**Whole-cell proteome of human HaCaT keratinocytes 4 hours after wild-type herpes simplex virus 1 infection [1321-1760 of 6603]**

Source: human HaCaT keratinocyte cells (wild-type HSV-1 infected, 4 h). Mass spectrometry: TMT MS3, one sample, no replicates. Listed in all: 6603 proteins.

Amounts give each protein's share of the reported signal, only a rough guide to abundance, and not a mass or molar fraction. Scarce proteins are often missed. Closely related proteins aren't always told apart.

| Symbol | Accession | Share (%) |
| --- | --- | --- |
| TWF1 | Q12792 | 0.019 |
| CHD3 | Q12873 | 0.019 |
| DIP2B | Q9P265 | 0.019 |
| DLG5 | Q8TDM6 | 0.019 |
| LIG3 | P49916 | 0.019 |
| PTK2 | Q05397 | 0.019 |
| PAF1 | Q8N7H5 | 0.019 |
| ARHGAP1 | Q07960 | 0.019 |
| DDX6 | P26196 | 0.019 |
| RPS12 | P25398 | 0.019 |
| ATP5PB | P24539 | 0.019 |
| CHD2 | O14647 | 0.019 |
| AFDN | P55196 | 0.019 |
| NEK9 | Q8TD19 | 0.019 |
| PICALM | Q13492 | 0.019 |
| SMG1 | Q96Q15 | 0.019 |
| RBM39 | Q14498 | 0.019 |
| CPSF2 | Q9P2I0 | 0.019 |
| PSMB1 | P20618 | 0.019 |
| BIRC6 | Q9NR09 | 0.019 |
| ARHGEF1 | Q92888 | 0.019 |
| SLC25A13 | Q9UJS0 | 0.019 |
| AP1G1 | O43747 | 0.019 |
| ITGAV | P06756 | 0.019 |
| PSMB4 | P28070 | 0.019 |
| PMPCB | O75439 | 0.019 |
| STK10 | O94804 | 0.019 |
| KDM2A | Q9Y2K7 | 0.019 |
| TBCE | Q15813 | 0.019 |
| GCLM | P48507 | 0.019 |
| STMN1 | P16949 | 0.019 |
| NF1 | P21359 | 0.019 |
| IGF2R | P11717 | 0.019 |
| MYO1D | O94832 | 0.019 |
| NEDD8 | Q15843 | 0.019 |
| MAP7 | Q14244 | 0.019 |
| SLC25A5 | P05141 | 0.019 |
| GPHN | Q9NQX3 | 0.019 |
| GATAD2A | Q86YP4 | 0.019 |
| PEBP1 | P30086 | 0.019 |
| TPM1 | P09493 | 0.019 |
| NAPG | Q99747 | 0.019 |
| TRMT1L | Q7Z2T5 | 0.019 |
| GATAD2B | Q8WXI9 | 0.019 |
| DDX50 | Q9BQ39 | 0.019 |
| COG1 | Q8WTW3 | 0.019 |
| PSMD7 | P51665 | 0.019 |
| RAI1 | Q7Z5J4 | 0.019 |
| NUP160 | Q12769 | 0.019 |
| IFIH1 | Q9BYX4 | 0.019 |
| TRIP10 | Q15642 | 0.019 |
| ISG20L2 | Q9H9L3 | 0.019 |
| CHAMP1 | Q96JM3 | 0.019 |
| PSMD3 | O43242 | 0.019 |
| DDX56 | Q9NY93 | 0.019 |
| POP1 | Q99575 | 0.019 |
| EFL1 | Q7Z2Z2 | 0.019 |
| PCF11 | O94913 | 0.019 |
| ADSS2 | P30520 | 0.019 |
| RAB8A | P61006 | 0.019 |
| UFD1 | Q92890 | 0.019 |
| C1QBP | Q07021 | 0.019 |
| ARAP1 | Q96P48 | 0.019 |
| SRP9 | P49458 | 0.019 |
| SUN1 | O94901 | 0.019 |
| PRMT1 | Q99873 | 0.019 |
| SCRIB | Q14160 | 0.019 |
| PGM1 | P36871 | 0.019 |
| C8orf33 | Q9H7E9 | 0.019 |
| ADK | P55263 | 0.019 |
| HADH | Q16836 | 0.019 |
| SPECC1L | Q69YQ0 | 0.019 |
| THOC1 | Q96FV9 | 0.019 |
| SRI | P30626 | 0.019 |
| ZC3H18 | Q86VM9 | 0.019 |
| RNH1 | P13489 | 0.019 |
| HM13 | Q8TCT9 | 0.019 |
| YBX3 | P16989 | 0.019 |
| SBNO1 | A3KN83 | 0.019 |
| CHERP | Q8IWX8 | 0.019 |
| NPTN | Q9Y639 | 0.019 |
| NOL11 | Q9H8H0 | 0.019 |
| ZCCHC8 | Q6NZY4 | 0.019 |
| ESYT1 | Q9BSJ8 | 0.019 |
| WNK1 | Q9H4A3 | 0.019 |
| IK | Q13123 | 0.019 |
| OGT | O15294 | 0.019 |
| KIAA1671 | Q9BY89 | 0.019 |
| NOP14 | P78316 | 0.019 |
| MESD | Q14696 | 0.019 |
| ANKFY1 | Q9P2R3 | 0.019 |
| CAVIN3 | Q969G5 | 0.019 |
| KPNA1 | P52294 | 0.019 |
| VPS26A | O75436 | 0.019 |
| SEPTIN8 | Q92599 | 0.019 |
| TUBB | P07437 | 0.019 |
| CWF19L2 | Q2TBE0 | 0.019 |
| EXOC2 | Q96KP1 | 0.019 |
| NIFK | Q9BYG3 | 0.019 |
| HBS1L | Q9Y450 | 0.019 |
| USP28 | Q96RU2 | 0.018 |
| SPTLC2 | O15270 | 0.018 |
| MTOR | P42345 | 0.018 |
| IPO4 | Q8TEX9 | 0.018 |
| HMOX2 | P30519 | 0.018 |
| EIF4G3 | O43432 | 0.018 |
| TPM4 | P67936 | 0.018 |
| NDRG1 | Q92597 | 0.018 |
| OSTF1 | Q92882 | 0.018 |
| NKRF | O15226 | 0.018 |
| IPO9 | Q96P70 | 0.018 |
| HTATIP2 | Q9BUP3 | 0.018 |
| RPS6KA4 | O75676 | 0.018 |
| RPL27 | P61353 | 0.018 |
| DHX36 | Q9H2U1 | 0.018 |
| OGFOD1 | Q8N543 | 0.018 |
| UHRF1 | Q96T88 | 0.018 |
| COLGALT1 | Q8NBJ5 | 0.018 |
| LUC7L3 | O95232 | 0.018 |
| CBX5 | P45973 | 0.018 |
| STRN3 | Q13033 | 0.018 |
| TMEM214 | Q6NUQ4 | 0.018 |
| SF3B5 | Q9BWJ5 | 0.018 |
| USP8 | P40818 | 0.018 |
| SSBP1 | Q04837 | 0.018 |
| APMAP | Q9HDC9 | 0.018 |
| RAB11B | Q15907 | 0.018 |
| TERF2IP | Q9NYB0 | 0.018 |
| AK1 | P00568 | 0.018 |
| COPS2 | P61201 | 0.018 |
| AP3D1 | O14617 | 0.018 |
| TNIK | Q9UKE5 | 0.018 |
| AFAP1L2 | Q8N4X5 | 0.018 |
| PTGFRN | Q9P2B2 | 0.018 |
| PPP1R18 | Q6NYC8 | 0.018 |
| AKAP8 | O43823 | 0.018 |
| AKAP1 | Q92667 | 0.018 |
| OXCT1 | P55809 | 0.018 |
| ANP32A | P39687 | 0.018 |
| RHOA | P61586 | 0.018 |
| GSS | P48637 | 0.018 |
| TSG101 | Q99816 | 0.018 |
| RFC2 | P35250 | 0.018 |
| RABL6 | Q3YEC7 | 0.018 |
| WDR70 | Q9NW82 | 0.018 |
| PHLDB1 | Q86UU1 | 0.018 |
| FDXR | P22570 | 0.018 |
| ZMYND8 | Q9ULU4 | 0.018 |
| ERAP1 | Q9NZ08 | 0.018 |
| PPIL4 | Q8WUA2 | 0.018 |
| TCF20 | Q9UGU0 | 0.018 |
| SNRPGP15 | A8MWD9 | 0.018 |
| SPTLC1 | O15269 | 0.018 |
| LARP4B | Q92615 | 0.018 |
| KIAA1217 | Q5T5P2 | 0.018 |
| UBA5 | Q9GZZ9 | 0.018 |
| CDK12 | Q9NYV4 | 0.018 |
| DHRS4 | Q9BTZ2 | 0.018 |
| PPFIA1 | Q13136 | 0.018 |
| CHCHD4 | Q8N4Q1 | 0.018 |
| ME1 | P48163 | 0.018 |
| U2AF2 | P26368 | 0.018 |
| F11R | Q9Y624 | 0.018 |
| GMDS | O60547 | 0.018 |
| TGOLN2 | O43493 | 0.018 |
| RPL15 | P61313 | 0.018 |
| MAP2K3 | P46734 | 0.018 |
| SEC23A | Q15436 | 0.018 |
| PGM3 | O95394 | 0.018 |
| MCMBP | Q9BTE3 | 0.018 |
| TXLNA | P40222 | 0.018 |
| CEP350 | Q5VT06 | 0.018 |
| CTTNBP2NL | Q9P2B4 | 0.018 |
| HIBCH | Q6NVY1 | 0.018 |
| AKR1B1 | P15121 | 0.018 |
| FOXRED1 | Q96CU9 | 0.018 |
| SCAF1 | Q9H7N4 | 0.018 |
| CAMSAP1 | Q5T5Y3 | 0.018 |
| DICER1 | Q9UPY3 | 0.018 |
| DYNC1I2 | Q13409 | 0.018 |
| CSNK2A1 | P68400 | 0.018 |
| RPS20 | P60866 | 0.018 |
| NHLRC2 | Q8NBF2 | 0.018 |
| RCOR3 | Q9P2K3 | 0.018 |
| MCCC2 | Q9HCC0 | 0.017 |
| UBXN7 | O94888 | 0.017 |
| CUX1 | P39880 | 0.017 |
| ARMT1 | Q9H993 | 0.017 |
| NHSL1 | Q5SYE7 | 0.017 |
| PIK3C2A | O00443 | 0.017 |
| SEH1L | Q96EE3 | 0.017 |
| HOOK1 | Q9UJC3 | 0.017 |
| MPHOSPH10 | O00566 | 0.017 |
| ENY2 | Q9NPA8 | 0.017 |
| EXOC8 | Q8IYI6 | 0.017 |
| ACTR1B | P42025 | 0.017 |
| RPS25 | P62851 | 0.017 |
| PSMD9 | O00233 | 0.017 |
| EIF3I | Q13347 | 0.017 |
| FXR2 | P51116 | 0.017 |
| RBM8A | Q9Y5S9 | 0.017 |
| CWC22 | Q9HCG8 | 0.017 |
| PDAP1 | Q13442 | 0.017 |
| AP2S1 | P53680 | 0.017 |
| PHPT1 | Q9NRX4 | 0.017 |
| SCYL1 | Q96KG9 | 0.017 |
| EXOC5 | O00471 | 0.017 |
| MED12 | Q93074 | 0.017 |
| HSPBP1 | Q9NZL4 | 0.017 |
| CCDC124 | Q96CT7 | 0.017 |
| NBAS | A2RRP1 | 0.017 |
| BCAM | P50895 | 0.017 |
| CLASP1 | Q7Z460 | 0.017 |
| LAS1L | Q9Y4W2 | 0.017 |
| MARK2 | Q7KZI7 | 0.017 |
| NOSIP | Q9Y314 | 0.017 |
| KIF20A | O95235 | 0.017 |
| TRRAP | Q9Y4A5 | 0.017 |
| BLVRB | P30043 | 0.017 |
| TTF2 | Q9UNY4 | 0.017 |
| SURF6 | O75683 | 0.017 |
| HMMR | O75330 | 0.017 |
| SRFBP1 | Q8NEF9 | 0.017 |
| KIFBP | Q96EK5 | 0.017 |
| SPECC1 | Q5M775 | 0.017 |
| GOT1 | P17174 | 0.017 |
| PLXNA1 | Q9UIW2 | 0.017 |
| FRG1 | Q14331 | 0.017 |
| VPS18 | Q9P253 | 0.017 |
| GSR | P00390 | 0.017 |
| RPS27 | P42677 | 0.017 |
| NCAPG | Q9BPX3 | 0.017 |
| EP400 | Q96L91 | 0.017 |
| CYB5R3 | P00387 | 0.017 |
| CHD8 | Q9HCK8 | 0.017 |
| PFKL | P17858 | 0.017 |
| GATD3 | P0DPI2 | 0.017 |
| WIZ | O95785 | 0.017 |
| SEC61A1 | P61619 | 0.017 |
| ARFGAP2 | Q8N6H7 | 0.017 |
| G3BP2 | Q9UN86 | 0.017 |
| CSTF1 | Q05048 | 0.017 |
| RASAL2 | Q9UJF2 | 0.017 |
| SNRPA1 | P09661 | 0.017 |
| ARHGEF12 | Q9NZN5 | 0.017 |
| VPS53 | Q5VIR6 | 0.017 |
| PHF2 | O75151 | 0.017 |
| CDK11B | P21127 | 0.017 |
| HMGA1 | P17096 | 0.017 |
| ARPC2 | O15144 | 0.017 |
| PCYT1A | P49585 | 0.017 |
| PATJ | Q8NI35 | 0.017 |
| MFAP1 | P55081 | 0.017 |
| STAT1 | P42224 | 0.017 |
| FAT2 | Q9NYQ8 | 0.017 |
| EFHD2 | Q96C19 | 0.017 |
| PIN4 | Q9Y237 | 0.017 |
| EDF1 | O60869 | 0.017 |
| TOM1L2 | Q6ZVM7 | 0.017 |
| VAC14 | Q08AM6 | 0.017 |
| GOLGA2 | Q08379 | 0.017 |
| PRDX4 | Q13162 | 0.017 |
| EXOC6B | Q9Y2D4 | 0.017 |
| PREPL | Q4J6C6 | 0.017 |
| DNAJB12 | Q9NXW2 | 0.017 |
| ILKAP | Q9H0C8 | 0.017 |
| TBL1XR1 | Q9BZK7 | 0.017 |
| ELAVL1 | Q15717 | 0.017 |
| CUL5 | Q93034 | 0.017 |
| FAM3C | Q92520 | 0.017 |
| GPATCH4 | Q5T3I0 | 0.017 |
| MYO5A | Q9Y4I1 | 0.017 |
| DSC2 | Q02487 | 0.017 |
| RPL29 | P47914 | 0.017 |
| SPTBN2 | O15020 | 0.017 |
| MIPEP | Q99797 | 0.017 |
| RBM22 | Q9NW64 | 0.017 |
| UGDH | O60701 | 0.016 |
| DDX41 | Q9UJV9 | 0.016 |
| DHX16 | O60231 | 0.016 |
| WDR11 | Q9BZH6 | 0.016 |
| PDIA6 | Q15084 | 0.016 |
| PRCC | Q92733 | 0.016 |
| HAT1 | O14929 | 0.016 |
| PCNT | O95613 | 0.016 |
| TAX1BP1 | Q86VP1 | 0.016 |
| ARF3 | P61204 | 0.016 |
| RPL35 | P42766 | 0.016 |
| LEMD3 | Q9Y2U8 | 0.016 |
| ARL3 | P36405 | 0.016 |
| CEP170B | Q9Y4F5 | 0.016 |
| RAP1GDS1 | P52306 | 0.016 |
| AIP | O00170 | 0.016 |
| DRG1 | Q9Y295 | 0.016 |
| MAPRE1 | Q15691 | 0.016 |
| TIPRL | O75663 | 0.016 |
| PAPOLA | P51003 | 0.016 |
| PPP4R1 | Q8TF05 | 0.016 |
| WDR36 | Q8NI36 | 0.016 |
| TSNAX | Q99598 | 0.016 |
| DARS2 | Q6PI48 | 0.016 |
| CHCHD3 | Q9NX63 | 0.016 |
| CCDC47 | Q96A33 | 0.016 |
| CFDP1 | Q9UEE9 | 0.016 |
| IWS1 | Q96ST2 | 0.016 |
| HMGN1 | P05114 | 0.016 |
| MAOA | P21397 | 0.016 |
| BUB1B | O60566 | 0.016 |
| RUFY1 | Q96T51 | 0.016 |
| DDX31 | Q9H8H2 | 0.016 |
| MAP2K1 | Q02750 | 0.016 |
| NMD3 | Q96D46 | 0.016 |
| TRIP12 | Q14669 | 0.016 |
| NCOR1 | O75376 | 0.016 |
| CPOX | P36551 | 0.016 |
| NAA35 | Q5VZE5 | 0.016 |
| CRKL | P46109 | 0.016 |
| BYSL | Q13895 | 0.016 |
| CORO1B | Q9BR76 | 0.016 |
| SDAD1 | Q9NVU7 | 0.016 |
| SLC12A6 | Q9UHW9 | 0.016 |
| ARHGEF7 | Q14155 | 0.016 |
| AFG2A | Q8NB90 | 0.016 |
| S100A14 | Q9HCY8 | 0.016 |
| PDCD5 | O14737 | 0.016 |
| RPL11 | P62913 | 0.016 |
| LTV1 | Q96GA3 | 0.016 |
| CPT2 | P23786 | 0.016 |
| PELP1 | Q8IZL8 | 0.016 |
| FXR1 | P51114 | 0.016 |
| OTULIN | Q96BN8 | 0.016 |
| PRPSAP1 | Q14558 | 0.016 |
| MRPS9 | P82933 | 0.016 |
| SNX5 | Q9Y5X3 | 0.016 |
| EXOC1 | Q9NV70 | 0.016 |
| HEATR5B | Q9P2D3 | 0.016 |
| ILK | Q13418 | 0.016 |
| EMC1 | Q8N766 | 0.016 |
| NCBP1 | Q09161 | 0.016 |
| NDUFS1 | P28331 | 0.016 |
| TRAF2 | Q12933 | 0.016 |
| TOR1AIP2 | Q8NFQ8 | 0.016 |
| PSTPIP2 | Q9H939 | 0.016 |
| PSME3IP1 | Q9GZU8 | 0.016 |
| UTP4 | Q969X6 | 0.016 |
| VPS33B | Q9H267 | 0.016 |
| SETD3 | Q86TU7 | 0.016 |
| PLOD1 | Q02809 | 0.016 |
| SCAF4 | O95104 | 0.016 |
| TTK | P33981 | 0.016 |
| UBAP2 | Q5T6F2 | 0.016 |
| LAMC1 | P11047 | 0.016 |
| SLC25A12 | O75746 | 0.016 |
| REEP5 | Q00765 | 0.016 |
| TATDN1 | Q6P1N9 | 0.016 |
| PFDN5 | Q99471 | 0.016 |
| KNOP1 | Q1ED39 | 0.016 |
| EIF2AK2 | P19525 | 0.016 |
| APRT | P07741 | 0.016 |
| H1-10 | Q92522 | 0.016 |
| PFKFB2 | O60825 | 0.016 |
| TM9SF3 | Q9HD45 | 0.016 |
| POLR2E | P19388 | 0.016 |
| SMNDC1 | O75940 | 0.016 |
| TBRG4 | Q969Z0 | 0.016 |
| TDRD7 | Q8NHU6 | 0.016 |
| BTAF1 | O14981 | 0.016 |
| PWP2 | Q15269 | 0.016 |
| ITGA3 | P26006 | 0.016 |
| MYO9B | Q13459 | 0.016 |
| MORF4L1 | Q9UBU8 | 0.016 |
| RFC4 | P35249 | 0.016 |
| CORO7 | P57737 | 0.015 |
| TWF2 | Q6IBS0 | 0.015 |
| EXOSC8 | Q96B26 | 0.015 |
| UBE2L3 | P68036 | 0.015 |
| SAAL1 | Q96ER3 | 0.015 |
| RBBP5 | Q15291 | 0.015 |
| CCN1 | O00622 | 0.015 |
| EML2 | O95834 | 0.015 |
| PSMD6 | Q15008 | 0.015 |
| DTYMK | P23919 | 0.015 |
| CBX1 | P83916 | 0.015 |
| PPP4R3A | Q6IN85 | 0.015 |
| MAP7D1 | Q3KQU3 | 0.015 |
| SNCG | O76070 | 0.015 |
| SF3A3 | Q12874 | 0.015 |
| TBCA | O75347 | 0.015 |
| FAM114A2 | Q9NRY5 | 0.015 |
| ARHGAP5 | Q13017 | 0.015 |
| ZNHIT6 | Q9NWK9 | 0.015 |
| CARMIL1 | Q5VZK9 | 0.015 |
| ANKRD17 | O75179 | 0.015 |
| STAM | Q92783 | 0.015 |
| CRIP2 | P52943 | 0.015 |
| PAPSS1 | O43252 | 0.015 |
| AGK | Q53H12 | 0.015 |
| COPS4 | Q9BT78 | 0.015 |
| TACC3 | Q9Y6A5 | 0.015 |
| EPCAM | P16422 | 0.015 |
| FKBP9 | O95302 | 0.015 |
| HK2 | P52789 | 0.015 |
| TUBGCP2 | Q9BSJ2 | 0.015 |
| SERPINB8 | P50452 | 0.015 |
| RPS26 | P62854 | 0.015 |
| FHOD1 | Q9Y613 | 0.015 |
| PSMD14 | O00487 | 0.015 |
| TAOK3 | Q9H2K8 | 0.015 |
| KPNA3 | O00505 | 0.015 |
| CAMSAP2 | Q08AD1 | 0.015 |
| CEP250 | Q9BV73 | 0.015 |
| ATF7IP | Q6VMQ6 | 0.015 |
| ZNRD2 | O60232 | 0.015 |
| NVL | O15381 | 0.015 |
| PSMB5 | P28074 | 0.015 |
| RNF214 | Q8ND24 | 0.015 |
| GNPNAT1 | Q96EK6 | 0.015 |
| YME1L1 | Q96TA2 | 0.015 |
| FAM98B | Q52LJ0 | 0.015 |
| RBM27 | Q9P2N5 | 0.015 |
| SH3BP4 | Q9P0V3 | 0.015 |
| BRD4 | O60885 | 0.015 |
| FOXK1 | P85037 | 0.015 |
| LAMA5 | O15230 | 0.015 |
| MRTO4 | Q9UKD2 | 0.015 |
| SARNP | P82979 | 0.015 |
| WDR43 | Q15061 | 0.015 |
| FKBP15 | Q5T1M5 | 0.015 |
| GOLM1 | Q8NBJ4 | 0.015 |
| TOR1B | O14657 | 0.015 |
| IFIT5 | Q13325 | 0.015 |
| TTC27 | Q6P3X3 | 0.015 |
| GRHL2 | Q6ISB3 | 0.015 |
| NUSAP1 | Q9BXS6 | 0.015 |
| AMPD2 | Q01433 | 0.015 |
| EDRF1 | Q3B7T1 | 0.015 |
| PGLS | O95336 | 0.015 |
| RBM17 | Q96I25 | 0.015 |
| GET3 | O43681 | 0.015 |
| RPL27A | P46776 | 0.015 |